Lyar Cell growth-regulating nucleolar protein in Rattus norvegicus

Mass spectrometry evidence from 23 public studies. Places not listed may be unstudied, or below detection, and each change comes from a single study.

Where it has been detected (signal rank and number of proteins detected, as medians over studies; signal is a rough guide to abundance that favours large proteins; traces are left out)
R28 cells | #530 of 4200 (1 study)
heart primordium | #820 of 7200 (1 study)
primitive heart tube | #1200 of 7100 (1 study)
INS-1E cells | #1600 of 10000 (1 study)
INS-1 832/13 cells | #1000 of 3200 (1 study)
INS-1 cells | #1600 of 5000 (1 study)
testis | #1600 of 3000 (4 studies, 1100 to 2100)
spermatids | #2000 of 4200 (1 study)
spermatocytes | #2200 of 4300 (1 study)
thymus | #2100 of 3800 (1 study)
astrocytes | #2100 of 3700 (1 study)
cardiomyocytes | #2500 of 4700 (2 studies, 2200 to 2800)
atrial cardiomyocytes | #2800 of 4400 (1 study)
Sertoli cells | #2800 of 4400 (1 study)
NR8383 cells | #3500 of 6000 (1 study)
neurointermediate lobe of pituitary | #4000 of 7800 (1 study)
cultured neuronal cells | #3600 of 6300 (1 study)
glomerulus | #4200 of 6200 (1 study)
bone marrow mesenchymal stromal cells | #4700 of 7300 (1 study)
heart | #4600 of 6700 (1 study)

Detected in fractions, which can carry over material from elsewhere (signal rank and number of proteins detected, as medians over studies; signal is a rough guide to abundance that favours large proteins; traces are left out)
INS-1E cells, membranes | #780 of 9300 (1 study)
INS-1E cells, nucleus | #920 of 9300 (1 study)

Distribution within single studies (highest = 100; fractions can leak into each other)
fractions of INS-1E cells: nucleus 100, membranes 86, whole 35, cytoplasm 3

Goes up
bile acid diet (1% w/w, 10 days) vs control diet — colonic epithelial cells isolated from male Wistar Munich rats — 1.3-fold (n=5)
spinal cord injury vs sham-operated control — T10 spinal cord tissue of adult female rats — quantified only in injury (n=3)

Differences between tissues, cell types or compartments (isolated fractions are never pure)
cytoplasm vs total lysate — Rattus norvegicus INS-1E cells — 18-fold lower (n=3)
membrane fraction vs total lysate — Rattus norvegicus INS-1E cells — 1.9-fold higher (n=3)
nucleus vs total lysate — Rattus norvegicus INS-1E cells — 2.7-fold higher (n=3)
testis vs liver, both fresh frozen — Rattus norvegicus — quantified only in testis frozen (n=4)
testis vs kidney — Rattus norvegicus — quantified only in testis (n=4)